Transmembrane anterior posterior transformation protein 1 homolog (TAPT1) in Gallus gallus [A0A1D5PZC7]

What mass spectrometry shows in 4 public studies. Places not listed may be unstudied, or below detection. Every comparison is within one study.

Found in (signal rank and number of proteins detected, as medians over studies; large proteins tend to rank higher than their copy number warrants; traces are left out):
liver  #2800 of 5300 (1 study)
bursa of Fabricius (Gallus gallus with Reticuloendotheliosis virus)  #3400 of 5600 (1 study)
chondrogenic micromass culture  #4100 of 5900 (1 study)

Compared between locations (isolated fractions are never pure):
Gallus gallus embryo cells | migrasomes (collagen) vs cell body | 3.4x higher (n=3)